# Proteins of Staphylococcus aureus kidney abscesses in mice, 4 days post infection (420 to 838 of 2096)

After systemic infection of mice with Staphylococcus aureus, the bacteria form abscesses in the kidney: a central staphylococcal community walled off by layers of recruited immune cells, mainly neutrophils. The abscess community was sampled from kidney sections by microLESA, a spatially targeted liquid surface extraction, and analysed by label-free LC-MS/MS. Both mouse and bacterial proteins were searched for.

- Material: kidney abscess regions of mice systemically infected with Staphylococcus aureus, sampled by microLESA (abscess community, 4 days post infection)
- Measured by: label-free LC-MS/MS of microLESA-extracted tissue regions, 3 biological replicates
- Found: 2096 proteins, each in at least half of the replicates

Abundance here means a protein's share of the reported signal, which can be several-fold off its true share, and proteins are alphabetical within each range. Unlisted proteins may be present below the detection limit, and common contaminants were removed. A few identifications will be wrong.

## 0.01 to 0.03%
gene	name	matched_species
Aak1	AP2-associated protein kinase 1	Mus musculus
Abhd14b	Putative protein-lysine deacylase ABHD14B	Mus musculus
Acaa1a	3-ketoacyl-CoA thiolase A, peroxisomal	Mus musculus
Acadvl	Very long-chain specific acyl-CoA dehydrogenase, mitochondrial	Mus musculus
Acin1	Apoptotic chromatin condensation inducer in the nucleus	Mus musculus
Aco1	Cytoplasmic aconitate hydratase	Mus musculus
Acot1	Acyl-coenzyme A thioesterase 1	Mus musculus
Acox1	Peroxisomal acyl-coenzyme A oxidase 1	Mus musculus
Actr2	Actin-related protein 2	Mus musculus
Acy3	N-acyl-aromatic-L-amino acid amidohydrolase (carboxylate-forming)	Mus musculus
Add1	Alpha-adducin	Mus musculus
adh	Alcohol dehydrogenase	Staphylococcus aureus
Adk	Adenosine kinase	Mus musculus
ahpC	Alkyl hydroperoxide reductase C	Staphylococcus aureus
Ahsg	Alpha-2-HS-glycoprotein	Mus musculus
Aifm1	Apoptosis-inducing factor 1, mitochondrial	Mus musculus
Ak2	Adenylate kinase 2, mitochondrial	Mus musculus
Akap12	A-kinase anchor protein 12	Mus musculus
Anp32a	Acidic leucine-rich nuclear phosphoprotein 32 family member A	Mus musculus
Anp32b	Acidic leucine-rich nuclear phosphoprotein 32 family member B	Mus musculus
Apoe	Apolipoprotein E	Mus musculus
Arf3/Arf1/Arf2	ADP-ribosylation factor 3	Mus musculus
Arhgap1	Rho GTPase-activating protein 1	Mus musculus
Arpc2	Actin-related protein 2/3 complex subunit 2	Mus musculus
Arpc5	Actin-related protein 2/3 complex subunit 5	Mus musculus
Atic	Bifunctional purine biosynthesis protein ATIC	Mus musculus
Atp5if1	ATPase inhibitor, mitochondrial	Mus musculus
Atp5mg	ATP synthase F(0) complex subunit g, mitochondrial	Mus musculus
Atp5pb	ATP synthase peripheral stalk subunit b, mitochondrial	Mus musculus
Atp5po	ATP synthase peripheral stalk subunit OSCP, mitochondrial	Mus musculus
Bin2	Bridging integrator 2	Mus musculus
Blvra	Biliverdin reductase A	Mus musculus
Bsg	Basigin	Mus musculus
C1qbp	Complement component 1 Q subcomponent-binding protein, mitochondrial	Mus musculus
Calb1	Calbindin	Mus musculus
Cand1	Cullin-associated NEDD8-dissociated protein 1	Mus musculus
Capn1	Calpain-1 catalytic subunit	Mus musculus
Caprin1	Caprin-1	Mus musculus
Cct2	T-complex protein 1 subunit beta	Mus musculus
Cct3	T-complex protein 1 subunit gamma	Mus musculus
Cct4	T-complex protein 1 subunit delta	Mus musculus
Cct6a	T-complex protein 1 subunit zeta	Mus musculus
Cct7	T-complex protein 1 subunit eta	Mus musculus
Cd14	Monocyte differentiation antigen CD14	Mus musculus
Cd2ap	CD2-associated protein	Mus musculus
Cd44	CD44 antigen	Mus musculus
Cdc37	Hsp90 co-chaperone Cdc37	Mus musculus
Cdc42	Cell division control protein 42 homolog	Mus musculus
Cfb	Complement factor B	Mus musculus
Cfh	Complement factor H	Mus musculus
Clint1	Clathrin interactor 1	Mus musculus
Clta	Clathrin light chain A	Mus musculus
Cltb	Clathrin light chain B	Mus musculus
Cnn3	Calponin-3	Mus musculus
Cnpy3	Protein canopy homolog 3	Mus musculus
Col18a1	Collagen alpha-1(XVIII) chain	Mus musculus
Col1a1	Collagen alpha-1(I) chain	Mus musculus
Copa	Coatomer subunit alpha	Mus musculus
Copb1	Coatomer subunit beta	Mus musculus
Coro7	Coronin-7	Mus musculus
Cpne3	Copine-3	Mus musculus
Crip2	Cysteine-rich protein 2	Mus musculus
Csrp1	Cysteine and glycine-rich protein 1	Mus musculus
Ctnna1	Catenin alpha-1	Mus musculus
Ctnnd1	Catenin delta-1	Mus musculus
Ctsz	Cathepsin Z	Mus musculus
Cyba	Cytochrome b-245 light chain	Mus musculus
Cycs	Cytochrome c, somatic	Mus musculus
Cyrib	CYFIP-related Rac1 interactor B	Mus musculus
Dars1	Aspartate--tRNA ligase, cytoplasmic	Mus musculus
Dctn1	Dynactin subunit 1	Mus musculus
Ddah1	N(G),N(G)-dimethylarginine dimethylaminohydrolase 1	Mus musculus
Ddi2	Protein DDI1 homolog 2	Mus musculus
Ddx17	Probable ATP-dependent RNA helicase DDX17	Mus musculus
Ddx3x/D1Pas1	ATP-dependent RNA helicase DDX3X	Mus musculus
Ddx5	Probable ATP-dependent RNA helicase DDX5	Mus musculus
Ddx6	Probable ATP-dependent RNA helicase DDX6	Mus musculus
Decr1	2,4-dienoyl-CoA reductase [(3E)-enoyl-CoA-producing], mitochondrial	Mus musculus
Dnm2	Dynamin-2	Mus musculus
Echs1	Enoyl-CoA hydratase, mitochondrial	Mus musculus
Ecm1	Extracellular matrix protein 1	Mus musculus
Eef1b	Elongation factor 1-beta	Mus musculus
Ehd1	EH domain-containing protein 1	Mus musculus
Eif2a	Eukaryotic translation initiation factor 2A	Mus musculus
Eif2s3x/Eif2s3y	Eukaryotic translation initiation factor 2 subunit 3, X-linked	Mus musculus
Eif3a	Eukaryotic translation initiation factor 3 subunit A	Mus musculus
Eif3b	Eukaryotic translation initiation factor 3 subunit B	Mus musculus
Eif3c	Eukaryotic translation initiation factor 3 subunit C	Mus musculus
Eif4h	Eukaryotic translation initiation factor 4H	Mus musculus
Eif5b	Eukaryotic translation initiation factor 5B	Mus musculus
Eif6	Eukaryotic translation initiation factor 6	Mus musculus
Epb41l2	Band 4.1-like protein 2	Mus musculus
Epb41l3	Band 4.1-like protein 3	Mus musculus
Eprs1	Bifunctional glutamate/proline--tRNA ligase	Mus musculus
Esyt1	Extended synaptotagmin-1	Mus musculus
Etfa	Electron transfer flavoprotein subunit alpha, mitochondrial	Mus musculus
Ewsr1	RNA-binding protein EWS	Mus musculus
Fah	Fumarylacetoacetase	Mus musculus
Fam107b	Protein FAM107B	Mus musculus
Fbl	rRNA 2'-O-methyltransferase fibrillarin	Mus musculus
Fbp1	Fructose-1,6-bisphosphatase 1	Mus musculus
Fcer1g	High affinity immunoglobulin epsilon receptor subunit gamma	Mus musculus
Fermt3	Fermitin family homolog 3	Mus musculus
Flii	Protein flightless-1 homolog	Mus musculus
Fmnl1	Formin-like protein 1	Mus musculus
Fubp1	Far upstream element-binding protein 1	Mus musculus
Gdi2	Rab GDP dissociation inhibitor beta	Mus musculus
Gk	Glycerol kinase	Mus musculus
Glrx	Glutaredoxin-1	Mus musculus
Gnai2	Guanine nucleotide-binding protein G(i) subunit alpha-2	Mus musculus
Gnb1	Guanine nucleotide-binding protein G(I)/G(S)/G(T) subunit beta-1	Mus musculus
Gnb2/Gnb4	Guanine nucleotide-binding protein G(I)/G(S)/G(T) subunit beta-2	Mus musculus
Got1	Aspartate aminotransferase, cytoplasmic	Mus musculus
Gpd1	Glycerol-3-phosphate dehydrogenase [NAD(+)], cytoplasmic	Mus musculus
Grb2	Growth factor receptor-bound protein 2	Mus musculus
Gsr	Glutathione reductase, mitochondrial	Mus musculus
Gsta1/Gsta2	Glutathione S-transferase A1	Mus musculus
Gstm1	Glutathione S-transferase Mu 1	Mus musculus
H2-D1/H2-L	H-2 class I histocompatibility antigen, D-B alpha chain	Mus musculus
Hadha	Trifunctional enzyme subunit alpha, mitochondrial	Mus musculus
Hars1	Histidine--tRNA ligase, cytoplasmic	Mus musculus
Hibadh	3-hydroxyisobutyrate dehydrogenase, mitochondrial	Mus musculus
Hk1	Hexokinase-1	Mus musculus
Hmgn1	Non-histone chromosomal protein HMG-14	Mus musculus
Hnrnpc	Heterogeneous nuclear ribonucleoproteins C1/C2	Mus musculus
Hnrnpd	Heterogeneous nuclear ribonucleoprotein D0	Mus musculus
Hnrnpf	Heterogeneous nuclear ribonucleoprotein F	Mus musculus
Hnrnpl	Heterogeneous nuclear ribonucleoprotein L	Mus musculus
Hsd17b4	Peroxisomal multifunctional enzyme type 2	Mus musculus
Hspa1b/Hspa1a	Heat shock 70 kDa protein 1B	Mus musculus
Ifi211	Interferon-activable protein 211	Mus musculus
Igfbp7	Insulin-like growth factor-binding protein 7	Mus musculus
Ighm	Immunoglobulin heavy constant mu	Mus musculus
Igtp	Immunity-related GTPase family M protein 3	Mus musculus
Il36g	Interleukin-36 gamma	Mus musculus
Itgam	Integrin alpha-M	Mus musculus
Itgb1	Integrin beta-1	Mus musculus
Itih3	Inter-alpha-trypsin inhibitor heavy chain H3	Mus musculus
Ivd	Isovaleryl-CoA dehydrogenase, mitochondrial	Mus musculus
Kif5b	Kinesin-1 heavy chain	Mus musculus
Kng1	Kininogen-1	Mus musculus
Kng2	Kininogen 2	Mus musculus
Kpnb1	Importin subunit beta-1	Mus musculus
Krt18	Keratin, type I cytoskeletal 18	Mus musculus
Lap3	Cytosol aminopeptidase	Mus musculus
Lcn2	Neutrophil gelatinase-associated lipocalin	Mus musculus
Ldhd	Probable D-lactate dehydrogenase, mitochondrial	Mus musculus
Lmnb2	Lamin-B2	Mus musculus
Lpp	Lipoma-preferred partner homolog	Mus musculus
Lyz2	Lysozyme C-2	Mus musculus
Map2k1	Dual specificity mitogen-activated protein kinase kinase 1	Mus musculus
Mapre1	Microtubule-associated protein RP/EB family member 1	Mus musculus
Matr3	Matrin-3	Mus musculus
Mecp2	Methyl-CpG-binding protein 2	Mus musculus
Mlec	Malectin	Mus musculus
Mrpl12	Large ribosomal subunit protein bL12m	Mus musculus
Msra	Mitochondrial peptide methionine sulfoxide reductase	Mus musculus
Mtdh	Protein LYRIC	Mus musculus
Myh11	Myosin-11	Mus musculus
Myl3/Myl1	Myosin light chain 3	Mus musculus
Myo1f	Unconventional myosin-If	Mus musculus
Naca	Nascent polypeptide-associated complex subunit alpha	Mus musculus
Nap1l1	Nucleosome assembly protein 1-like 1	Mus musculus
Nap1l4	Nucleosome assembly protein 1-like 4	Mus musculus
Ncf2	Neutrophil cytosol factor 2	Mus musculus
Ncf4	Neutrophil cytosol factor 4	Mus musculus
Ndufa8	NADH dehydrogenase [ubiquinone] 1 alpha subcomplex subunit 8	Mus musculus
Ndufb3	NADH dehydrogenase [ubiquinone] 1 beta subcomplex subunit 3	Mus musculus
Ndufs4	NADH dehydrogenase [ubiquinone] iron-sulfur protein 4, mitochondrial	Mus musculus
Ndufs6	NADH dehydrogenase [ubiquinone] iron-sulfur protein 6, mitochondrial	Mus musculus
Nedd8	Ubiquitin-like protein NEDD8	Mus musculus
Nes	Nestin	Mus musculus
Nherf2	Na(+)/H(+) exchange regulatory cofactor NHE-RF2	Mus musculus
Npm1	Nucleophosmin	Mus musculus
Nsf	Vesicle-fusing ATPase	Mus musculus
Nucks1	Nuclear ubiquitous casein and cyclin-dependent kinase substrate 1	Mus musculus
Numa1	Nuclear mitotic apparatus protein 1	Mus musculus
Oat	Ornithine aminotransferase, mitochondrial	Mus musculus
Orm2	Alpha-1-acid glycoprotein 2	Mus musculus
Ostf1	Osteoclast-stimulating factor 1	Mus musculus
Oxct1	Succinyl-CoA:3-ketoacid coenzyme A transferase 1, mitochondrial	Mus musculus
Pa2g4	Proliferation-associated protein 2G4	Mus musculus
Park7	Parkinson disease protein 7 homolog	Mus musculus
Parva	Alpha-parvin	Mus musculus
Pawr	PRKC apoptosis WT1 regulator protein	Mus musculus
Pcbp1	Poly(rC)-binding protein 1	Mus musculus
Pcna	Proliferating cell nuclear antigen	Mus musculus
Pcnp	PEST proteolytic signal-containing nuclear protein	Mus musculus
Pdcd5	Programmed cell death protein 5	Mus musculus
Pdhb	Pyruvate dehydrogenase E1 component subunit beta, mitochondrial	Mus musculus
Pgam2	Phosphoglycerate mutase 2	Mus musculus
Phgdh	D-3-phosphoglycerate dehydrogenase	Mus musculus
Pnp	Purine nucleoside phosphorylase	Mus musculus
Ppid	Peptidyl-prolyl cis-trans isomerase D	Mus musculus
Ppp1r9b	Neurabin-2	Mus musculus
Pram1	PML-RARA-regulated adapter molecule 1	Mus musculus
Prdx3	Thioredoxin-dependent peroxide reductase, mitochondrial	Mus musculus
Psma5	Proteasome subunit alpha type-5	Mus musculus
Psmc1	26S proteasome regulatory subunit 4	Mus musculus
Psmc2	26S proteasome regulatory subunit 7	Mus musculus
Psmd11	26S proteasome non-ATPase regulatory subunit 11	Mus musculus
Psmd2	26S proteasome non-ATPase regulatory subunit 2	Mus musculus
Psmd6	26S proteasome non-ATPase regulatory subunit 6	Mus musculus
Psme2	Proteasome activator complex subunit 2	Mus musculus
Ptprc	Receptor-type tyrosine-protein phosphatase C	Mus musculus
Purb	Transcriptional regulator protein Pur-beta	Mus musculus
Rab1a	Ras-related protein Rab-1A	Mus musculus
Rab2a/Rab2b	Ras-related protein Rab-2A	Mus musculus
Rab5c	Ras-related protein Rab-5C	Mus musculus
Rab6a	Ras-related protein Rab-6A	Mus musculus
Raly	RNA-binding protein Raly	Mus musculus
Rars1	Arginine--tRNA ligase, cytoplasmic	Mus musculus
Rbbp4	Histone-binding protein RBBP4	Mus musculus
Rbm39	RNA-binding protein 39	Mus musculus
Rbmxl1/Rbmx	RNA binding motif protein, X-linked-like-1	Mus musculus
Rcsd1	CapZ-interacting protein	Mus musculus
Reep5	Receptor expression-enhancing protein	Mus musculus
Rhog	Rho-related GTP-binding protein RhoG	Mus musculus
Rpl10a	Large ribosomal subunit protein uL1	Mus musculus
Rpl12	Large ribosomal subunit protein uL11	Mus musculus
Rpl14	Large ribosomal subunit protein eL14	Mus musculus
Rpl15	Large ribosomal subunit protein eL15	Mus musculus
Rpl21	Large ribosomal subunit protein eL21	Mus musculus
Rpl27a	Large ribosomal subunit protein uL15	Mus musculus
Rpl28	Large ribosomal subunit protein eL28	Mus musculus
Rpl34	Large ribosomal subunit protein eL34	Mus musculus
Rpl35	Large ribosomal subunit protein uL29	Mus musculus
Rpl9	Large ribosomal subunit protein uL6	Mus musculus
Rpn2	Dolichyl-diphosphooligosaccharide--protein glycosyltransferase subunit 2	Mus musculus
Rps10	Small ribosomal subunit protein eS10	Mus musculus
Rps15	Small ribosomal subunit protein uS19	Mus musculus
Rps16	Small ribosomal subunit protein uS9	Mus musculus
Rps21	Small ribosomal subunit protein eS21	Mus musculus
Rps26	Small ribosomal subunit protein eS26	Mus musculus
Rps4x	Small ribosomal subunit protein eS4	Mus musculus
Rps5	Small ribosomal subunit protein uS7	Mus musculus
Rtn4	Reticulon-4	Mus musculus
S100a6	Protein S100-A6	Mus musculus
S100g	Protein S100-G	Mus musculus
Saa2	Serum amyloid A-2 protein	Mus musculus
Samhd1	Deoxynucleoside triphosphate triphosphohydrolase SAMHD1	Mus musculus
Sardh	Sarcosine dehydrogenase, mitochondrial	Mus musculus
Sdha	Succinate dehydrogenase [ubiquinone] flavoprotein subunit, mitochondrial	Mus musculus
Sec22b	Vesicle-trafficking protein SEC22b	Mus musculus
Selenbp1/Selenbp2	Methanethiol oxidase	Mus musculus
Septin9	Septin-9	Mus musculus
Serpinf2	Alpha-2-antiplasmin	Mus musculus
Set	Protein SET	Mus musculus
Sf1	Splicing factor 1	Mus musculus
Sf3a1	Splicing factor 3A subunit 1	Mus musculus
Sf3b1	Splicing factor 3B subunit 1	Mus musculus
Sf3b2	Splicing factor 3B subunit 2	Mus musculus
Sfn	14-3-3 protein sigma	Mus musculus
Skp1	S-phase kinase-associated protein 1	Mus musculus
Slc25a3	Solute carrier family 25 member 3	Mus musculus
Slk	STE20-like serine/threonine-protein kinase	Mus musculus
Snrnp70	U1 small nuclear ribonucleoprotein 70 kDa	Mus musculus
Snrpa1	U2 small nuclear ribonucleoprotein A'	Mus musculus
Snu13	NHP2-like protein 1	Mus musculus
Snx3	Sorting nexin-3	Mus musculus
Snx5	Sorting nexin-5	Mus musculus
Sod1	Superoxide dismutase [Cu-Zn]	Mus musculus
Sorbs1	Sorbin and SH3 domain-containing protein 1	Mus musculus
Sri	Sorcin	Mus musculus
Srsf2	Serine/arginine-rich splicing factor 2	Mus musculus
Srsf6	Serine/arginine-rich splicing factor 6	Mus musculus
Srsf7	Serine/arginine-rich splicing factor 7	Mus musculus
Stfa2	Stefin-2	Mus musculus
Sult1c2	Sulfotransferase 1C2	Mus musculus
Syne1	Nesprin-1	Mus musculus
Tapbp	Tapasin	Mus musculus
Tardbp	TAR DNA-binding protein 43	Mus musculus
Tcp1	T-complex protein 1 subunit alpha	Mus musculus
Tgfbi	Transforming growth factor-beta-induced protein ig-h3	Mus musculus
Tgtp2/Tgtp1	T-cell-specific guanine nucleotide triphosphate-binding protein 2	Mus musculus
Thrap3	Thyroid hormone receptor-associated protein 3	Mus musculus
Timm8a1	Mitochondrial import inner membrane translocase subunit Tim8 A	Mus musculus
Tkfc	Triokinase/FMN cyclase	Mus musculus
Tns1	Tensin-1	Mus musculus
Tomm34	Mitochondrial import receptor subunit TOM34	Mus musculus
Tpm2	Tropomyosin beta chain	Mus musculus
Tpt1	Translationally-controlled tumor protein	Mus musculus
Trim28	Transcription intermediary factor 1-beta	Mus musculus
Txn	Thioredoxin	Mus musculus
Uggt1	UDP-glucose:glycoprotein glucosyltransferase 1	Mus musculus
Usp5	Ubiquitin carboxyl-terminal hydrolase 5	Mus musculus
Vamp8	Vesicle-associated membrane protein 8	Mus musculus
Vapb	Vesicle-associated membrane protein-associated protein B	Mus musculus
Vdac2	Non-selective voltage-gated ion channel VDAC2	Mus musculus
Ybx3	Y-box-binding protein 3	Mus musculus
Zfp408	Zinc finger protein 408	Mus musculus

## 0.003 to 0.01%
gene	protein_name	matched_species
A2m	Alpha-2-macroglobulin-P	Mus musculus
Abcf1	ATP-binding cassette sub-family F member 1	Mus musculus
Acly	ATP-citrate synthase	Mus musculus
Actr1a	Alpha-centractin	Mus musculus
Ank3	Ankyrin-3	Mus musculus
Anpep	Aminopeptidase N	Mus musculus
Anxa7	Annexin A7	Mus musculus
Atad2b	ATPase family, AAA domain containing 2B	Mus musculus
Atp2a2	Sarcoplasmic/endoplasmic reticulum calcium ATPase 2	Mus musculus
Atp5mk	ATP synthase F(0) complex subunit k, mitochondrial	Mus musculus
B2m	Beta-2-microglobulin	Mus musculus
Bclaf1	Bcl-2-associated transcription factor 1	Mus musculus
Cdh16	Cadherin-16	Mus musculus
Ces1d	Carboxylesterase 1D	Mus musculus
Cfdp1	Craniofacial development protein 1	Mus musculus
Chd4	Chromodomain-helicase-DNA-binding protein 4	Mus musculus
Chdh	Choline dehydrogenase, mitochondrial	Mus musculus
Clic4	Chloride intracellular channel protein 4	Mus musculus
Cnpy2	Protein canopy homolog 2	Mus musculus
Col4a2	Collagen alpha-2(IV) chain	Mus musculus
Col6a1	Collagen alpha-1(VI) chain	Mus musculus
Copg1	Coatomer subunit gamma-1	Mus musculus
Dbn1	Drebrin	Mus musculus
Ddost	Dolichyl-diphosphooligosaccharide--protein glycosyltransferase 48 kDa subunit	Mus musculus
Ddx19a	ATP-dependent RNA helicase DDX19A	Mus musculus
Dhrs7	Dehydrogenase/reductase SDR family member 7	Mus musculus
Dhx15	ATP-dependent RNA helicase DHX15	Mus musculus
Dhx9	ATP-dependent RNA helicase A	Mus musculus
Dlat	Dihydrolipoyllysine-residue acetyltransferase component of pyruvate dehydrogenase complex, mitochondrial	Mus musculus
Dlst	Dihydrolipoyllysine-residue succinyltransferase component of 2-oxoglutarate dehydrogenase complex, mitochondrial	Mus musculus
Dync1li1	Cytoplasmic dynein 1 light intermediate chain 1	Mus musculus
Eci2	Enoyl-CoA delta isomerase 2	Mus musculus
Edf1	Endothelial differentiation-related factor 1	Mus musculus
Eif1/Eif1b	Eukaryotic translation initiation factor 1	Mus musculus
Eif3g	Eukaryotic translation initiation factor 3 subunit G	Mus musculus
Eif4g1	Eukaryotic translation initiation factor 4 gamma 1	Mus musculus
Elane	Neutrophil elastase	Mus musculus
Emilin1	EMILIN-1	Mus musculus
Epb41	Protein 4.1	Mus musculus
Etfdh	Electron transfer flavoprotein-ubiquinone oxidoreductase, mitochondrial	Mus musculus
Fabp5	Fatty acid-binding protein 5	Mus musculus
FAM120A	Constitutive coactivator of PPAR-gamma-like protein 1	Mus musculus
Fau	Ubiquitin-like FUBI-ribosomal protein eS30 fusion protein	Mus musculus
Fkbp3	Peptidyl-prolyl cis-trans isomerase FKBP3	Mus musculus
Fus	RNA-binding protein FUS	Mus musculus
G3bp1	Ras GTPase-activating protein-binding protein 1	Mus musculus
Gars1	Glycine--tRNA ligase	Mus musculus
Gimap4	GTPase IMAP family member 4	Mus musculus
Gorasp2	Golgi reassembly-stacking protein 2	Mus musculus
Gpx3	Glutathione peroxidase 3	Mus musculus
H2-K1/H2-D1	H-2 class I histocompatibility antigen, K-B alpha chain	Mus musculus
H6pd	GDH/6PGL endoplasmic bifunctional protein	Mus musculus
Hmgb3	High mobility group protein B3	Mus musculus
Hnrnpa0	Heterogeneous nuclear ribonucleoprotein A0	Mus musculus
Hnrnpab	Heterogeneous nuclear ribonucleoprotein A/B	Mus musculus
Hrg	Histidine-rich glycoprotein	Mus musculus
Hsph1	Heat shock protein 105 kDa	Mus musculus
Idh3a	Isocitrate dehydrogenase [NAD] subunit alpha, mitochondrial	Mus musculus
Keg1	Glycine N-acyltransferase-like protein Keg1	Mus musculus
ldh2	L-lactate dehydrogenase 2	Staphylococcus aureus
Lima1	LIM domain and actin-binding protein 1	Mus musculus
Lum	Lumican	Mus musculus
Mbnl1	Muscleblind-like protein 1	Mus musculus
Mug1/Mug2	Murinoglobulin-1	Mus musculus
Mybbp1a	Myb-binding protein 1A	Mus musculus
Mylk	Myosin light chain kinase, smooth muscle	Mus musculus
Ndufb10	NADH dehydrogenase [ubiquinone] 1 beta subcomplex subunit 10	Mus musculus
Ndufb8	NADH dehydrogenase [ubiquinone] 1 beta subcomplex subunit 8, mitochondrial	Mus musculus
Ndufv2	NADH dehydrogenase [ubiquinone] flavoprotein 2, mitochondrial	Mus musculus
Nid1	Nidogen-1	Mus musculus
Nop56	Nucleolar protein 56	Mus musculus
Nos2	Nitric oxide synthase, inducible	Mus musculus
Nucb2	Nucleobindin-2	Mus musculus
Ogdh	2-oxoglutarate dehydrogenase complex component E1	Mus musculus
Pacsin2	Protein kinase C and casein kinase substrate in neurons protein 2	Mus musculus
Pakap	PALM2-AKAP2 fusion protein	Mus musculus
Palm	Paralemmin-1	Mus musculus
Pccb	Propionyl-CoA carboxylase beta chain, mitochondrial	Mus musculus
Pfkp	ATP-dependent 6-phosphofructokinase, platelet type	Mus musculus
Phb1	Prohibitin 1	Mus musculus
Plekho2	Pleckstrin homology domain-containing family O member 2	Mus musculus
Plin3	Perilipin-3	Mus musculus
Ppa1	Inorganic pyrophosphatase	Mus musculus
Ppp1cc	Serine/threonine-protein phosphatase PP1-gamma catalytic subunit	Mus musculus
Ppp2r1a	Serine/threonine-protein phosphatase 2A 65 kDa regulatory subunit A alpha isoform	Mus musculus
Prrc2c	Protein PRRC2C	Mus musculus
Psma3	Proteasome subunit alpha type-3	Mus musculus
Psma6	Proteasome subunit alpha type-6	Mus musculus
Psmb8	Proteasome subunit beta type-8	Mus musculus
Psmc6	26S proteasome regulatory subunit 10B	Mus musculus
Psmd12	26S proteasome non-ATPase regulatory subunit 12	Mus musculus
Pyhin1	Pyrin and HIN domain-containing protein 1	Mus musculus
Qki	KH domain-containing RNA-binding protein QKI	Mus musculus
Rab10	Ras-related protein Rab-10	Mus musculus
Rpl18a	Large ribosomal subunit protein eL20	Mus musculus
Rpl19	Large ribosomal subunit protein eL19	Mus musculus
Rpl24	Large ribosomal subunit protein eL24	Mus musculus
Ruvbl1	RuvB-like 1	Mus musculus
Ruvbl2	RuvB-like 2	Mus musculus
Sdcbp	Syntenin-1	Mus musculus
Septin7	Septin-7	Mus musculus
Serpina1d	Alpha-1-antitrypsin 1-4	Mus musculus
Sf3b3	Splicing factor 3B subunit 3	Mus musculus
Sfxn1	Sideroflexin-1	Mus musculus
Sgpl1	Sphingosine-1-phosphate lyase 1	Mus musculus
Sh3kbp1	SH3 domain-containing kinase-binding protein 1	Mus musculus
Slc3a2	Amino acid transporter heavy chain SLC3A2	Mus musculus
Smc1a	Structural maintenance of chromosomes protein 1A	Mus musculus
Smc3	Structural maintenance of chromosomes protein 3	Mus musculus
Snx1	Sorting nexin-1	Mus musculus
Spata13	Spermatogenesis-associated protein 13	Mus musculus
Srrt	Serrate RNA effector molecule homolog	Mus musculus
Srsf4	Serine/arginine-rich splicing factor 4	Mus musculus
Sult1d1	Sulfotransferase 1 family member D1	Mus musculus
Tagln	Transgelin	Mus musculus
Tpd52l2	Tumor protein D54	Mus musculus
Tubb2a/Tubb2b	Tubulin beta-2A chain	Mus musculus
Twf1	Twinfilin-1	Mus musculus
Twf2	Twinfilin-2	Mus musculus
Txnrd1	Thioredoxin reductase 1, cytoplasmic	Mus musculus
Ube2n	Ubiquitin-conjugating enzyme E2 N	Mus musculus
Ugp2	UTP--glucose-1-phosphate uridylyltransferase	Mus musculus
Uso1	General vesicular transport factor p115	Mus musculus
Vcam1	Vascular cell adhesion protein 1	Mus musculus
Vps35	Vacuolar protein sorting-associated protein 35	Mus musculus
Vwa5a	von Willebrand factor A domain-containing protein 5A	Mus musculus
Was	Actin nucleation-promoting factor WAS	Mus musculus
Zbp1	Z-DNA-binding protein 1	Mus musculus